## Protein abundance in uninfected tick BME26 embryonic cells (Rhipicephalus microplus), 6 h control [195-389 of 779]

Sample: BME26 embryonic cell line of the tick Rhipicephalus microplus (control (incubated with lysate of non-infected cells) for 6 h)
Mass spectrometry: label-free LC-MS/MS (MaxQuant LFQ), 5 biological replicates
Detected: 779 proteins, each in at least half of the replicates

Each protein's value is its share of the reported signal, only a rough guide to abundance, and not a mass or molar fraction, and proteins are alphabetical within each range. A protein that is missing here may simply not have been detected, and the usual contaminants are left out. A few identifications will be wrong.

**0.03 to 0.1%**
BmE26USP-1236ExtractedCDS[Rhipicephalusm (Unknown product); BmE26USP-1981ExtractedCDS[Rhipicephalusm (20S proteasome regulatory subunit alpha type PSMA5/PUP2); BmE26USP-2040ExtractedCDS[Rhipicephalusm (alternative splicing factor srp20/9g8 rrm superfamily); BmE26USP-2145ExtractedCDS[Rhipicephalusm (brain-enriched guanylate kinase-associated protein); BmE26USP-2200ExtractedCDS[Rhipicephalusm (Unknown product); BmE26USP-224ExtractedCDS[Rhipicephalusmi (ribosomal protein); BmE26USP-2281ExtractedCDS[Rhipicephalusm (Alcohol dehydrogenase class IV); BmE26USP-22918ExtractedCDS[Rhipicephalus (Acetyl-CoA carboxylase); BmE26USP-22947ExtractedCDS[Rhipicephalus (DDE superfamily endonuclease); BmE26USP-23022ExtractedCDS[Rhipicephalus (glutathione s-transferase); BmE26USP-23041ExtractedCDS[Rhipicephalus (hydrogen-transporting atp synthase g-subunit hydrogen-transporting atp synthase g-subunit); BmE26USP-23145ExtractedCDS[Rhipicephalus (SCP-like extracellular protein domain - probable fragment); BmE26USP-23168ExtractedCDS[Rhipicephalus (Acyl-CoA synthetase - probable fragment); BmE26USP-23317ExtractedCDS[Rhipicephalus (cytochrome c oxidase polypeptide Vb); BmE26USP-23359ExtractedCDS[Rhipicephalus (F0F1-type ATP synthase gamma subunit); BmE26USP-2410ExtractedCDS[Rhipicephalusm (leucine-rich acidic nuclear protein); BmE26USP-24456ExtractedCDS[Rhipicephalus (Unknown product); BmE26USP-245ExtractedCDS[Rhipicephalusmi (secreted peptide precursor - signalP detected); BmE26USP-2752ExtractedCDS[Rhipicephalusm (40S ribosomal protein S17); BmE26USP-2835ExtractedCDS[Rhipicephalusm (conserved secreted protein precursor - signalP detected); BmE26USP-2934ExtractedCDS[Rhipicephalusm (elongation factor 1 beta/delta chain); BmE26USP-2935ExtractedCDS[Rhipicephalusm (salivary secreted peptide); BmE26USP-311ExtractedCDS[Rhipicephalusmi (Unknown product); BmE26USP-321ExtractedCDS[Rhipicephalusmi (ribosomal protein S25); BmE26USP-3631ExtractedCDS[Rhipicephalusm (dolichyl-diphosphooligosaccharide--protein glycosyltransferase subunit 2 partial - signalP detected); BmE26USP-3719ExtractedCDS[Rhipicephalusm (Unknown product).
BmE26USP-3736ExtractedCDS[Rhipicephalusm (20S proteasome regulatory subunit alpha type PSMA6/SCL1); BmE26USP-3905ExtractedCDS[Rhipicephalusm (Fascin - invadopodium - actin filament bundle assembly - actin filament binding - cell motility - protein binding); BmE26USP-3910ExtractedCDS[Rhipicephalusm (cytochrome c oxidase subunit VIb isoform 1); BmE26USP-3948ExtractedCDS[Rhipicephalusm (cut up - centriole - establishment of mitotic spindle orientation - microtubule anchoring at centrosome - neurogenesis - autophagy - salivary gland); BmE26USP-4251ExtractedCDS[Rhipicephalusm (Electron transfer flavoprotein ubiquinone oxidoreductase); BmE26USP-4450ExtractedCDS[Rhipicephalusm (G protein subunit Galphas small G protein superfamily - probable fragment); BmE26USP-4452ExtractedCDS[Rhipicephalusm (Syntenin-1 - extracellular vesicular exosome - cell adhesion molecule binding - protein N-terminus binding - protein heterodimerization - ephrin); BmE26USP-4469ExtractedCDS[Rhipicephalusm (FKBP-type peptidyl-prolyl cis-trans isomerase - probable fragment - signalP detected); BmE26USP-4534ExtractedCDS[Rhipicephalusm (Unknown product); BmE26USP-4709ExtractedCDS[Rhipicephalusm (Ribosomal protein S18); BmE26USP-4712ExtractedCDS[Rhipicephalusm (Unknown product); BmE26USP-4722ExtractedCDS[Rhipicephalusm (tick transposon partial - probable fragment); BmE26USP-4748ExtractedCDS[Rhipicephalusm (Cholesterol transport protein (Niemann-Pick C disease protein) - signalP detected); BmE26USP-4869ExtractedCDS[Rhipicephalusm (Multidrug/pheromone exporter ABC superfamily - probable fragment); BmE26USP-48750ExtractedCDS[Rhipicephalus (Peroxisomal 3-ketoacyl-CoA-thiolase P-44/SCP2); BmE26USP-48879ExtractedCDS[Rhipicephalus (60S Ribosomal protein L13); BmE26USP-4897ExtractedCDS[Rhipicephalusm (tick transposon partial); BmE26USP-4912ExtractedCDS[Rhipicephalusm (actin regulatory protein); BmE26USP-4951ExtractedCDS[Rhipicephalusm (Acyl-CoA thioesterase - probable fragment); BmE26USP-5161ExtractedCDS[Rhipicephalusm (F-actin capping protein alpha subunit); BmE26USP-5235ExtractedCDS[Rhipicephalusm (Nucleoside diphosphate kinase); BmE26USP-5338ExtractedCDS[Rhipicephalusm (dna-directed rna polymerase subunit e'); BmE26USP-5437ExtractedCDS[Rhipicephalusm (Ca2+-binding actin-bundling protein (fimbrin/plastin) EF-Hand protein superfamily); BmE26USP-5458ExtractedCDS[Rhipicephalusm (GTP-binding protein SEC4 small G protein superfamily); BmE26USP-5463ExtractedCDS[Rhipicephalusm (secreted protein); BmE26USP-55720ExtractedCDS[Rhipicephalus (Unknown product).
BmE26USP-57035ExtractedCDS[Rhipicephalus (Mitochondrial ATPase inhibitor); BmE26USP-57248ExtractedCDS[Rhipicephalus (amby-am-1501 ubiquinol cytochrome c reductase subunit qcr7 amblyomma americanum); BmE26USP-57878ExtractedCDS[Rhipicephalus (Peptidyl-prolyl cis-trans isomerase - signalP detected); BmE26USP-58414ExtractedCDS[Rhipicephalus (glutathione S-transferase); BmE26USP-58773ExtractedCDS[Rhipicephalus (Serpin - signalP detected); BmE26USP-58816ExtractedCDS[Rhipicephalus (Short-chain acyl-CoA dehydrogenase); BmE26USP-58915ExtractedCDS[Rhipicephalus (Unknown product); BmE26USP-60835ExtractedCDS[Rhipicephalus (Reticulocalbin calumenin DNA supercoiling factor - signalP detected); BmE26USP-60872ExtractedCDS[Rhipicephalus (Integrin beta subunit (N-terminal portion of extracellular region) - signalP detected); BmE26USP-60904ExtractedCDS[Rhipicephalus (mitochondrial ribosomal protein l12 strongylocentrotus purpuratus); BmE26USP-60949ExtractedCDS[Rhipicephalus (AGAP009978-PA - response to cAMP - cuticle development - cytokine-mediated signaling pathway); BmE26USP-61239ExtractedCDS[Rhipicephalus (transcriptional regulator dj-1); BmE26USP-61253ExtractedCDS[Rhipicephalus (Degradation arginine-rich protein for mis-folding - signalP detected); BmE26USP-61387ExtractedCDS[Rhipicephalus (Vesicle coat complex AP-3 beta subunit); BmE26USP-61480ExtractedCDS[Rhipicephalus (molecular chaperones grp170/sil1 hsp70 superfamily); BmE26USP-61491ExtractedCDS[Rhipicephalus (Phosphoribosylamidoimidazole-succinocarboxamide synthase); BmE26USP-61576ExtractedCDS[Rhipicephalus (THO complex subunit 4 - exon-exon junction complex - nucleolus - catalytic step 2 spliceosome - viral mRNA export from host cell nucleus - positive); BmE26USP-61615ExtractedCDS[Rhipicephalus (heat shock protein); BmE26USP-61985ExtractedCDS[Rhipicephalus (N-Acetylglucosamine kinase); BmE26USP-62027ExtractedCDS[Rhipicephalus (secreted glycine-rich protein - signalP detected); BmE26USP-62112ExtractedCDS[Rhipicephalus (Aldehyde dehydrogenase - probable fragment); BmE26USP-62473ExtractedCDS[Rhipicephalus (tick transposon partial); BmE26USP-62694ExtractedCDS[Rhipicephalus (chaperonin); BmE26USP-62746ExtractedCDS[Rhipicephalus (DNA polymerase delta processivity factor (proliferating cell nuclear antigen)); BmE26USP-62764ExtractedCDS[Rhipicephalus (alpha-ketoacid-CoA transferase); BmE26USP-62782ExtractedCDS[Rhipicephalus (tick transposon partial - probable fragment).
BmE26USP-62984ExtractedCDS[Rhipicephalus (Hypothetical protein); BmE26USP-63040ExtractedCDS[Rhipicephalus (Alanine aminotransferase - probable fragment); BmE26USP-63209ExtractedCDS[Rhipicephalus (Sodium/potassium-transporting ATPase subunit beta - Membrane anchor detected); BmE26USP-63292ExtractedCDS[Rhipicephalus (Plexins (functional semaphorin receptors) - probable fragment); BmE26USP-63422ExtractedCDS[Rhipicephalus (carbonic anhydrase partial); BmE26USP-63523ExtractedCDS[Rhipicephalus (chaperonin protein); BmE26USP-64010ExtractedCDS[Rhipicephalus (60S ribosomal protein L7A); BmE26USP-64181ExtractedCDS[Rhipicephalus (secreted peptide precursor - signalP detected); BmE26USP-64189ExtractedCDS[Rhipicephalus (Serine/threonine specific protein phosphatase involved in cell cycle control PP2A-related); BmE26USP-64230ExtractedCDS[Rhipicephalus (mitochondrial acyl carrier protein 1 - mitochondrial electron transport); BmE26USP-64295ExtractedCDS[Rhipicephalus (Ubiquinol cytochrome c reductase subunit RIP1 - probable fragment); BmE26USP-64464ExtractedCDS[Rhipicephalus (Unknown product); BmE26USP-64538ExtractedCDS[Rhipicephalus (splicing factor SPF30); BmE26USP-64616ExtractedCDS[Rhipicephalus (Transaldolase); BmE26USP-64761ExtractedCDS[Rhipicephalus (Transcription factor NFAT subunit NF45); BmE26USP-64804ExtractedCDS[Rhipicephalus (60S ribosomal protein L13a); BmE26USP-64840ExtractedCDS[Rhipicephalus (Transcription factor CtBP); BmE26USP-64873ExtractedCDS[Rhipicephalus (urease accessory protein uref posttranslational modification); BmE26USP-65057ExtractedCDS[Rhipicephalus (60S ribosomal protein L7); BmE26USP-65081ExtractedCDS[Rhipicephalus (Hypothetical protein partial); BmE26USP-65089ExtractedCDS[Rhipicephalus (translocon-associated complex trap beta subunit - signalP detected); BmE26USP-65174ExtractedCDS[Rhipicephalus (Pyridine nucleotide-disulphide oxidoreductase - signalP detected); BmE26USP-65462ExtractedCDS[Rhipicephalus; BmE26USP-65824ExtractedCDS[Rhipicephalus (40s ribosomal protein s3); BmE26USP-65892ExtractedCDS[Rhipicephalus (Serpin - signalP detected); BmE26USP-66203ExtractedCDS[Rhipicephalus (alpha-2-macroglobulin receptor-associated protein - signalP detected).
BmE26USP-66219ExtractedCDS[Rhipicephalus (alkaline phosphatase protein partial - signalP detected); BmE26USP-66282ExtractedCDS[Rhipicephalus (manganese superoxide dismutase); BmE26USP-66350ExtractedCDS[Rhipicephalus (regulatory subunit of protein phosphatase 1 ppz1p and subunit of ppcdc); BmE26USP-66680ExtractedCDS[Rhipicephalus (Hypothetical protein); BmE26USP-66681ExtractedCDS[Rhipicephalus (amino acid transporter); BmE26USP-66783ExtractedCDS[Rhipicephalus (40S ribosomal protein S8); BmE26USP-66787ExtractedCDS[Rhipicephalus (microplusin-like antibacteral peptide - signalP detected); BmE26USP-66810ExtractedCDS[Rhipicephalus (tetraspanin family integral membrane protein); BmE26USP-66884ExtractedCDS[Rhipicephalus (Unknown product); BmE26USP-66964ExtractedCDS[Rhipicephalus (Fibrillarin - probable fragment); BmE26USP-66999ExtractedCDS[Rhipicephalus (40S ribosomal protein S28); BmE26USP-67124ExtractedCDS[Rhipicephalus (catalase); BmE26USP-67684ExtractedCDS[Rhipicephalus (ribosomal protein S20); BmE26USP-67787ExtractedCDS[Rhipicephalus (40S ribosomal protein S3A); BmE26USP-67850ExtractedCDS[Rhipicephalus (Y-box-binding protein 2-A - positive regulation of transcription - 15 NetOglyc sites); BmE26USP-68093ExtractedCDS[Rhipicephalus (Trypsin - probable fragment - signalP detected); BmE26USP-68125ExtractedCDS[Rhipicephalus (40S ribosomal protein S14); BmE26USP-68491ExtractedCDS[Rhipicephalus (Misexpression suppressor of KSR 2 - molecular_function - cellular_component - positive regulation of Ras protein signal transduction); BmE26USP-68501ExtractedCDS[Rhipicephalus (ribosomal protein S4); BmE26USP-68609ExtractedCDS[Rhipicephalus (Lysine-ketoglutarate reductase/saccharopine dehydrogenase - probable fragment); BmE26USP-68631ExtractedCDS[Rhipicephalus (DNA replication licensing factor MCM3 component - probable fragment); BmE26USP-68696ExtractedCDS[Rhipicephalus (ribosomal protein L6 - probable fragment); BmE26USP-68746ExtractedCDS[Rhipicephalus (hsp90 co-chaperone p23); BmE26USP-69264ExtractedCDS[Rhipicephalus (TNF receptor-associated factor Ixodes scapularis); BmE26USP-69438ExtractedCDS[Rhipicephalus (nad+ adp-ribosyltransferase-3-like protein strongylocentrotus purpuratus partial); BmE26USP-69746ExtractedCDS[Rhipicephalus (Unknown product).
BmE26USP-69964ExtractedCDS[Rhipicephalus (Unknown product); BmE26USP-70256ExtractedCDS[Rhipicephalus (60S ribosomal protein L8-like); BmE26USP-705ExtractedCDS[Rhipicephalusmi (ATP synthase F chain); BmE26USP-70977ExtractedCDS[Rhipicephalus (actin cytoskeleton-regulatory complex protein pan1 - 24 NetOglyc sites); BmE26USP-71474ExtractedCDS[Rhipicephalus (Inducible metalloproteinase Ixodes scapularis - signalP detected); BmE26USP-71589ExtractedCDS[Rhipicephalus (Polyadenylate-binding protein (RRM superfamily)); BmE26USP-71689ExtractedCDS[Rhipicephalus (Matricellular protein Osteonectin/SPARC/BM-40); BmE26USP-71716ExtractedCDS[Rhipicephalus (60s ribosomal protein L10); BmE26USP-71918ExtractedCDS[Rhipicephalus (Actin-related protein Arp2/3 complex subunit Arp2); BmE26USP-72031ExtractedCDS[Rhipicephalus (Isovaleryl-CoA dehydrogenase); BmE26USP-72800ExtractedCDS[Rhipicephalus (Heterogeneous nuclear ribonucleoprotein L (contains RRM repeats) - probable fragment); BmE26USP-72883ExtractedCDS[Rhipicephalus (60s ribosomal protein L15); BmE26USP-72992ExtractedCDS[Rhipicephalus (alternative splicing factor); BmE26USP-73476ExtractedCDS[Rhipicephalus (Elongation factor 1 beta/delta chain); BmE26USP-73550ExtractedCDS[Rhipicephalus (cuticular protein); BmE26USP-73657ExtractedCDS[Rhipicephalus (Non voltage-gated ion channels (DEG/ENaC family)); BmE26USP-73785ExtractedCDS[Rhipicephalus (Transcription factor containing NAC and TS-N); BmE26USP-74103ExtractedCDS[Rhipicephalus (Unknown product); BmE26USP-74439ExtractedCDS[Rhipicephalus (AT3G06480 - protein import into peroxisome matrix - fatty acid beta-oxidation - vacuole - ATP-dependent helicase - nucleus - ATP binding - probable fragment); BmE26USP-74477ExtractedCDS[Rhipicephalus (cytochrome b5); BmE26USP-74736ExtractedCDS[Rhipicephalus (Glucose-6-phosphate 1-dehydrogenase); BmE26USP-74843ExtractedCDS[Rhipicephalus (chaperonin complex component tcp-1 beta subunit cct2); BmE26USP-74994ExtractedCDS[Rhipicephalus (ribosomal protein); BmE26USP-75020ExtractedCDS[Rhipicephalus (Ribosomal protein S7); BmE26USP-75064ExtractedCDS[Rhipicephalus (Unknown product); BmE26USP-75630ExtractedCDS[Rhipicephalus (Uncharacterized membrane protein).
BmE26USP-75662ExtractedCDS[Rhipicephalus (rna-binding protein fus); BmE26USP-75712ExtractedCDS[Rhipicephalus (Unknown product); BmE26USP-75848ExtractedCDS[Rhipicephalus (low-density lipoprotein receptor domain class a - signalP detected); BmE26USP-75964ExtractedCDS[Rhipicephalus (Unknown product); BmE26USP-76029ExtractedCDS[Rhipicephalus (60S ribosomal protein L22); BmE26USP-76173ExtractedCDS[Rhipicephalus (Fibroblast/platelet-derived growth factor receptor - probable fragment); BmE26USP-76268ExtractedCDS[Rhipicephalus (ATP-citrate lyase - probable fragment); BmE26USP-76274ExtractedCDS[Rhipicephalus (chaperonin chaperonin); BmE26USP-76537ExtractedCDS[Rhipicephalus (Asparaginase); BmE26USP-76562ExtractedCDS[Rhipicephalus (Adenylate cyclase-associated protein (CAP/Srv2p)); BmE26USP-76663ExtractedCDS[Rhipicephalus (40S ribosomal protein S19); BmE26USP-76719ExtractedCDS[Rhipicephalus (Nucleosome remodeling factor subunit CAF1/NURF55/MSI1); BmE26USP-76909ExtractedCDS[Rhipicephalus (c-3 sterol dehydrogenase/3-beta-hydroxysteroid dehydrogenase); BmE26USP-76980ExtractedCDS[Rhipicephalus (ciboulot - cytoskeleton organization - cytosol - actin binding - larval central nervous system remodeling - actin monomer binding - brain development); BmE26USP-77211ExtractedCDS[Rhipicephalus (Nucleosome assembly protein NAP-1); BmE26USP-77308ExtractedCDS[Rhipicephalus (60S ribosomal protein L11); BmE26USP-77344ExtractedCDS[Rhipicephalus (60S ribosomal protein L9); BmE26USP-77632ExtractedCDS[Rhipicephalus (Unknown product); BmE26USP-77816ExtractedCDS[Rhipicephalus (Isovaleryl-CoA dehydrogenase); BmE26USP-77870ExtractedCDS[Rhipicephalus (ATP-dependent DNA ligase IV - probable fragment); BmE26USP-77987ExtractedCDS[Rhipicephalus (ribosomal protein L30); BmE26USP-78031ExtractedCDS[Rhipicephalus (Ca2+-binding actin-bundling protein (spectrin) alpha chain (EF-Hand protein superfamily) - probable fragment); BmE26USP-78316ExtractedCDS[Rhipicephalus (heterochromatin-associated protein HP1); BmE26USP-78333ExtractedCDS[Rhipicephalus (Branched chain alpha-keto acid dehydrogenase E1 beta subunit); BmE26USP-78337ExtractedCDS[Rhipicephalus (Predicted 2-oxoglutarate dehydrogenase E1 subunit); BmE26USP-78355ExtractedCDS[Rhipicephalus (Host cell transcription factor HCFC1 - 23 NetOglyc sites).
BmE26USP-78456ExtractedCDS[Rhipicephalus (Branched chain aminotransferase BCAT1 pyridoxal phosphate enzymes type IV superfamily); BmE26USP-78478ExtractedCDS[Rhipicephalus (heat shock-related protein); BmE26USP-78551ExtractedCDS[Rhipicephalus (60s ribosomal protein L18); BmE26USP-82ExtractedCDS[Rhipicephalusmic (Unknown product - 19 NetOglyc sites); BmE26USP-850ExtractedCDS[Rhipicephalusmi (40S ribosomal protein S12 - probable fragment); BmE26USP-SigP-2770SigPeptidesequence[Rhi (secreted salivary gland peptide - signalP detected); BmE26USP-SigP-3440SigPeptidesequence[Rhi (Cytochrome c1); BmE26USP-SigP-3602SigPeptidesequence[Rhi (pancreatic lipase-like enzyme partial - signalP detected); BmE26USP-SigP-4310SigPeptidesequence[Rhi (70 kda heat shock protein partial - signalP detected); BmE26USP-SigP-4632SigPeptidesequence[Rhi (hypothetical secreted protein precursor); BmE26USP-SigP-72186SigPeptidesequence[Rh (secreted peptide precursor partial - signalP detected); BmE26USP-SigP-76950SigPeptidesequence[Rh (hypothetical secreted protein precursor); BmE26USP-SigP-7998SigPeptidesequence[Rhi.